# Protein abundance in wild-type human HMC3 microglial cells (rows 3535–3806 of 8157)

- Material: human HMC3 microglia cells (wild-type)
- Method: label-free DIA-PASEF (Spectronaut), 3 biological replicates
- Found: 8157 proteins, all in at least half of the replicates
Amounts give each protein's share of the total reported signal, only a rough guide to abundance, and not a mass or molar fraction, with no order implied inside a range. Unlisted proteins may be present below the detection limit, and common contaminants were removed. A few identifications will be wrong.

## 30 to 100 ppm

| gene | name |
| --- | --- |
| ABCB1 | ATP-dependent translocase ABCB1 |
| ABCC4 | ATP-binding cassette sub-family C member 4 |
| ABCC5 | ATP-binding cassette sub-family C member 5 |
| ACADSB | Short/branched chain specific acyl-CoA dehydrogenase, mitochondrial |
| ACYP1 | Acylphosphatase-1 |
| AKAP13 | A-kinase anchor protein 13 |
| ALDH5A1 | Succinate-semialdehyde dehydrogenase, mitochondrial |
| AMOTL2 | Angiomotin-like protein 2 |
| ANAPC2 | Anaphase-promoting complex subunit 2 |
| ANAPC5 | Anaphase-promoting complex subunit 5 |
| AP3M2 | AP-3 complex subunit mu-2 |
| APPL2 | DCC-interacting protein 13-beta |
| ARHGEF18 | ARHGEF18 |
| ARIH1 | E3 ubiquitin-protein ligase ARIH1 |
| ARL8A | ADP-ribosylation factor-like protein 8A |
| ARMC8 | Armadillo repeat-containing protein 8 |
| AS3MT | Arsenite methyltransferase |
| ASB3 | Ankyrin repeat and SOCS box protein 3 |
| ASCC3 | Activating signal cointegrator 1 complex subunit 3 |
| ASL | Argininosuccinate lyase |
| ASS1 | Argininosuccinate synthase |
| ATAD1 | Outer mitochondrial transmembrane helix translocase |
| ATAD3B | ATPase family AAA domain-containing protein 3B |
| ATP13A1 | Endoplasmic reticulum transmembrane helix translocase |
| ATP6AP2 | Renin receptor |
| ATRX | Transcriptional regulator ATRX |
| B7Z6C9 | Transmembrane 9 superfamily member |
| BABAM1 | BRISC and BRCA1-A complex member 1 |
| BRAT1 | Integrator complex assembly factor BRAT1 |
| C15orf40 | UPF0235 protein C15orf40 |
| C19orf25 | UPF0449 protein C19orf25 |
| C8orf33 | UPF0488 protein C8orf33 |
| CA8 | Carbonic anhydrase-related protein |
| CASC3 | Protein CASC3 |
| CCNH | Cyclin-H |
| CCNK | Cyclin-K |
| CDC20 | Cell division cycle protein 20 homolog |
| CDC42EP4 | Cdc42 effector protein 4 |
| CENPI | Centromere protein I |
| CEP131 | Centrosomal protein of 131 kDa |
| CETN3 | Centrin-3 |
| CGGBP1 | CGG triplet repeat-binding protein 1 |
| CHAMP1 | Chromosome alignment-maintaining phosphoprotein 1 |
| CHD1 | Chromodomain-helicase-DNA-binding protein 1 |
| CHMP7 | Charged multivesicular body protein 7 |
| CHRAC1 | Chromatin accessibility complex protein 1 |
| CKAP2 | Cytoskeleton-associated protein 2 |
| CLIC3 | Chloride intracellular channel protein 3 |
| CNOT3 | CCR4-NOT transcription complex subunit 3 |
| CNOT9 | CCR4-NOT transcription complex subunit 9 |
| CNTNAP1 | Contactin-associated protein 1 |
| COG4 | Conserved oligomeric Golgi complex subunit 4 |
| COG5 | Conserved oligomeric Golgi complex subunit 5 |
| COL4A2 | Collagen alpha-2(IV) chain |
| COMMD10 | COMM domain-containing protein 10 |
| COX15 | Heme A synthase COX15 |
| COX6A1 | Cytochrome c oxidase subunit 6A1, mitochondrial |
| CPT1A | Carnitine O-palmitoyltransferase 1, liver isoform |
| CTBP2 | C-terminal-binding protein 2 |
| CZIB | CXXC motif containing zinc binding protein |
| DBR1 | Lariat debranching enzyme |
| DCTD | Deoxycytidylate deaminase |
| DDRGK1 | DDRGK domain-containing protein 1 |
| DDX51 | ATP-dependent RNA helicase DDX51 |
| DMAP1 | DNA methyltransferase 1-associated protein 1 |
| DNAAF9 | Dynein axonemal assembly factor 9 |
| DOCK7 | Dedicator of cytokinesis protein 7 |
| DPH1 | 2-(3-amino-3-carboxypropyl)histidine synthase subunit 1 |
| DPH2 | 2-(3-amino-3-carboxypropyl)histidine synthase subunit 2 |
| DPM1 | Dolichol-phosphate mannosyltransferase subunit 1 |
| DSCC1 | Sister chromatid cohesion protein DCC1 |
| DSP | Desmoplakin |
| DTX3L | E3 ubiquitin-protein ligase DTX3L |
| DUS3L | tRNA-dihydrouridine(47) synthase [NAD(P)(+)]-like |
| EHMT1 | Histone-lysine N-methyltransferase EHMT1 |
| EIF1B | Eukaryotic translation initiation factor 1b |
| EIF2B3 | Translation initiation factor eIF2B subunit gamma |
| ENAH | ENAH actin regulator |
| ENG | Endoglin |
| ENO3 | Beta-enolase |
| EPG5 | Ectopic P granules protein 5 homolog |
| EPS8 | Epidermal growth factor receptor kinase substrate 8 |
| ERLEC1 | Endoplasmic reticulum lectin 1 |
| ETFDH | Electron transfer flavoprotein-ubiquinone oxidoreductase, mitochondrial |
| EXOC3 | Exocyst complex component 3 |
| EXOC6B | Exocyst complex component 6B |
| FAM111A | Serine protease FAM111A |
| FHIP2A | FHF complex subunit HOOK interacting protein 2A |
| FITM2 | Acyl-coenzyme A diphosphatase FITM2 |
| FNDC3B | Fibronectin type III domain-containing protein 3B |
| FUCA2 | Plasma alpha-L-fucosidase |
| FZD1 | Frizzled-1 |
| GAK | Cyclin-G-associated kinase |
| GALK2 | N-acetylgalactosamine kinase |
| GNAQ | Guanine nucleotide-binding protein G(q) subunit alpha |
| GNPAT | Dihydroxyacetone phosphate acyltransferase |
| GOLM1 | Golgi membrane protein 1 |
| GOLT1B | Vesicle transport protein GOT1B |
| GON4L | GON-4-like protein |
| GPAA1 | Glycosylphosphatidylinositol anchor attachment 1 |
| GPHN | Gephyrin |
| GPN1 | GPN-loop GTPase 1 |
| GTF2A2 | Transcription initiation factor IIA subunit 2 |
| GTF2E2 | Transcription initiation factor IIE subunit beta |
| GTPBP6 | Putative GTP-binding protein 6 |
| HAUS8 | HAUS augmin-like complex subunit 8 |
| HEATR5B | HEAT repeat-containing protein 5B |
| HECTD3 | E3 ubiquitin-protein ligase HECTD3 |
| HELZ | Probable helicase with zinc finger domain |
| HSDL1 | Inactive hydroxysteroid dehydrogenase-like protein 1 |
| HYCC1 | Hyccin |
| IBA57 | Iron-sulfur cluster assembly factor IBA57, mitochondrial |
| IFIT1 | Antiviral innate immune response effector IFIT1 |
| IKBKG | Inhibitor of nuclear factor kappa B kinase regulatory subunit gamma |
| INPP1 | Inositol polyphosphate 1-phosphatase |
| INTS1 | Integrator complex subunit 1 |
| IRGQ | Immunity-related GTPase family Q protein |
| ISY1 | Pre-mRNA-splicing factor ISY1 homolog |
| ITGAE | Integrin alpha-E |
| ITPR3 | Inositol 1,4,5-trisphosphate-gated calcium channel ITPR3 |
| KIF20B | Kinesin-like protein KIF20B |
| KMT2A | Histone-lysine N-methyltransferase 2A |
| LENG8 | Leukocyte receptor cluster member 8 |
| LRRC16A | LRRC16A protein |
| LRRC57 | Leucine-rich repeat-containing protein 57 |
| LRRC8A | Volume-regulated anion channel subunit LRRC8A |
| LYPLA2 | Acyl-protein thioesterase 2 |
| M6PR | Cation-dependent mannose-6-phosphate receptor |
| MACROD1 | ADP-ribose glycohydrolase MACROD1 |
| MCM3AP | Germinal-center associated nuclear protein |
| MDP1 | Magnesium-dependent phosphatase 1 |
| MEA1 | Male-enhanced antigen 1 |
| MED9 | Mediator of RNA polymerase II transcription subunit 9 |
| METTL14 | N(6)-adenosine-methyltransferase non-catalytic subunit METTL14 |
| METTL2B | tRNA N(3)-cytidine methyltransferase METTL2B |
| MIDEAS | Mitotic deacetylase associated SANT domain protein |
| MINK1 | Misshapen-like kinase 1 |
| MMTAG2 | Multiple myeloma tumor-associated protein 2 |
| MPV17 | Mitochondrial inner membrane protein Mpv17 |
| MRPL13 | Large ribosomal subunit protein uL13m |
| MRPL2 | Large ribosomal subunit protein uL2m |
| MRPL30 | Large ribosomal subunit protein uL30m |
| MRPL43 | Large ribosomal subunit protein mL43 |
| MRPL55 | Large ribosomal subunit protein mL55 |
| MRPS33 | Small ribosomal subunit protein mS33 |
| MRPS6 | Small ribosomal subunit protein bS6m |
| MSL1 | Male-specific lethal 1 homolog |
| MSTO1 | Protein misato homolog 1 |
| MTCH1 | Mitochondrial carrier homolog 1 |
| MTERF3 | Transcription termination factor 3, mitochondrial |
| MTIF2 | Translation initiation factor IF-2, mitochondrial |
| MTMR10 | Myotubularin-related protein 10 |
| MTMR12 | Myotubularin-related protein 12 |
| NAA38 | N-alpha-acetyltransferase 38, NatC auxiliary subunit |
| NABP2 | SOSS complex subunit B1 |
| NAPG | Gamma-soluble NSF attachment protein |
| NCAPH2 | Condensin-2 complex subunit H2 |
| NCOA6 | Nuclear receptor coactivator 6 |
| NDRG2 | Protein NDRG2 |
| NDUFB3 | NADH dehydrogenase [ubiquinone] 1 beta subcomplex subunit 3 |
| NDUFB8 | NADH dehydrogenase [ubiquinone] 1 beta subcomplex subunit 8, mitochondrial |
| NFKBIB | NF-kappa-B inhibitor beta |
| NOP10 | H/ACA ribonucleoprotein complex subunit 3 |
| NR1H2 | Oxysterols receptor LXR-beta |
| NR3C1 | Glucocorticoid receptor |
| NRDC | Nardilysin |
| NSUN4 | 5-cytosine rRNA methyltransferase NSUN4 |
| NUDT2 | Bis(5'-nucleosyl)-tetraphosphatase [asymmetrical] |
| OSGEPL1 | tRNA N6-adenosine threonylcarbamoyltransferase, mitochondrial |
| PACS1 | Phosphofurin acidic cluster sorting protein 1 |
| PBLD | Phenazine biosynthesis-like domain-containing protein |
| PBX2 | Pre-B-cell leukemia transcription factor 2 |
| PEX14 | Peroxisomal membrane protein PEX14 |
| PIH1D1 | PIH1 domain-containing protein 1 |
| PIP5K1A | Phosphatidylinositol 4-phosphate 5-kinase type-1 alpha |
| PKP3 | Plakophilin-3 |
| POGLUT1 | Protein O-glucosyltransferase 1 |
| POLR1F | DNA-directed RNA polymerase I subunit RPA43 |
| POLR3A | DNA-directed RNA polymerase III subunit RPC1 |
| POLR3F | DNA-directed RNA polymerase III subunit RPC6 |
| PPP2R5E | Serine/threonine-protein phosphatase 2A 56 kDa regulatory subunit epsilon isoform |
| PREPL | Prolyl endopeptidase-like |
| PRMT7 | Protein arginine N-methyltransferase 7 |
| PRUNE1 | Exopolyphosphatase PRUNE1 |
| PSMG3 | Proteasome assembly chaperone 3 |
| PSMG4 | Proteasome assembly chaperone 4 |
| PSPH | Phosphoserine phosphatase |
| PTGR2 | Prostaglandin reductase 2 |
| PTPRA | Receptor-type tyrosine-protein phosphatase alpha |
| PTPRF | Receptor-type tyrosine-protein phosphatase F |
| RAB32 | Ras-related protein Rab-32 |
| RALGAPA1 | Ral GTPase-activating protein subunit alpha-1 |
| RBMS1 | RNA binding motif single stranded interacting protein 1 isoform 2 |
| RBP7 | Retinoid-binding protein 7 |
| RBSN | Rabenosyn-5 |
| REPS1 | RalBP1-associated Eps domain-containing protein 1 |
| REXO4 | RNA exonuclease 4 |
| RMDN3 | Regulator of microtubule dynamics protein 3 |
| RNF181 | E3 ubiquitin-protein ligase RNF181 |
| RNF214 | RING finger protein 214 |
| RPAP1 | RNA polymerase II-associated protein 1 |
| RPE | Ribulose-phosphate 3-epimerase |
| RPS6KA4 | Ribosomal protein S6 kinase alpha-4 |
| RPUSD3 | Mitochondrial mRNA pseudouridine synthase RPUSD3 |
| RRAS | Ras-related protein R-Ras |
| RRP36 | Ribosomal RNA processing protein 36 homolog |
| RTF1 | RNA polymerase-associated protein RTF1 homolog |
| SCFD2 | Sec1 family domain-containing protein 2 |
| SCML2 | Sex comb on midleg-like protein 2 |
| SCYL2 | SCY1-like protein 2 |
| SEC11A | Signal peptidase complex catalytic subunit SEC11A |
| SEC63 | Translocation protein SEC63 homolog |
| SEPTIN10 | Septin-10 |
| SERPINB1 | Leukocyte elastase inhibitor |
| SERPINE1 | Plasminogen activator inhibitor 1 |
| SFXN2 | Sideroflexin-2 |
| SH3BP4 | SH3 domain-binding protein 4 |
| SH3GLB2 | Endophilin-B2 |
| SHOC2 | Leucine-rich repeat protein SHOC-2 |
| SIPA1 | Signal-induced proliferation-associated protein 1 |
| SLBP | Histone RNA hairpin-binding protein |
| SLC16A1 | Monocarboxylate transporter 1 |
| SLC25A29 | Mitochondrial basic amino acids transporter |
| SLC39A11 | Zinc transporter ZIP11 |
| SLC7A1 | High affinity cationic amino acid transporter 1 |
| SMAP | Small acidic protein |
| SMARCA2 | SWI/SNF-related matrix-associated actin-dependent regulator of chromatin subfamily A member 2 |
| SMARCAD1 | SWI/SNF-related matrix-associated actin-dependent regulator of chromatin subfamily A containing DEAD/H box 1 |
| SNTA1 | Alpha-1-syntrophin |
| SNX4 | Sorting nexin-4 |
| SNX8 | Sorting nexin-8 |
| SPTLC1 | Serine palmitoyltransferase 1 |
| SRXN1 | Sulfiredoxin-1 |
| STAG1 | Cohesin subunit SA-1 |
| STX4 | Syntaxin-4 |
| SUCO | SUN domain-containing ossification factor |
| TAF7 | Transcription initiation factor TFIID subunit 7 |
| TAOK1 | Serine/threonine-protein kinase TAO1 |
| TAP1 | Antigen peptide transporter 1 |
| TCEB3 | Elongin-A |
| TEAD3 | Transcriptional enhancer factor TEF-5 |
| TEFM | Transcription elongation factor, mitochondrial |
| THEM6 | Protein THEM6 |
| TMEM40 | Transmembrane protein 40 |
| TNFAIP2 | Tumor necrosis factor alpha-induced protein 2 |
| TOP3A | DNA topoisomerase 3-alpha |
| TRIM26 | Tripartite motif-containing protein 26 |
| TSSC4 | U5 small nuclear ribonucleoprotein TSSC4 |
| TTC27 | Tetratricopeptide repeat protein 27 |
| TTF2 | Transcription termination factor 2 |
| TXLNG | Gamma-taxilin |
| TXNRD3 | Thioredoxin reductase 3 |
| UBAC1 | Ubiquitin-associated domain-containing protein 1 |
| UBE2D1 | Ubiquitin-conjugating enzyme E2 D1 |
| UBR2 | E3 ubiquitin-protein ligase UBR2 |
| UEVLD | Ubiquitin-conjugating enzyme E2 variant 3 |
| USP16 | Ubiquitin carboxyl-terminal hydrolase 16 |
| USP25 | Ubiquitin carboxyl-terminal hydrolase 25 |
| VCPIP1 | Deubiquitinating protein VCPIP1 |
| VPS16 | Vacuolar protein sorting-associated protein 16 homolog |
| VPS33A | Vacuolar protein sorting-associated protein 33A |
| VPS33B | Vacuolar protein sorting-associated protein 33B |
| WDR81 | WD repeat-containing protein 81 |
| WNK1 | non-specific serine/threonine protein kinase |
| YKT6 | Synaptobrevin homolog YKT6 |
| YRDC | Threonylcarbamoyl-AMP synthase |
| ZBTB21 | Zinc finger and BTB domain-containing protein 21 |
| ZC3HAV1L | Zinc finger CCCH-type antiviral protein 1-like |
| ZCCHC3 | Zinc finger CCHC domain-containing protein 3 |
| ZFYVE9 | Zinc finger FYVE domain-containing protein 9 |
| ZHX3 | Zinc fingers and homeoboxes protein 3 |
| ZNF687 | Zinc finger protein 687 |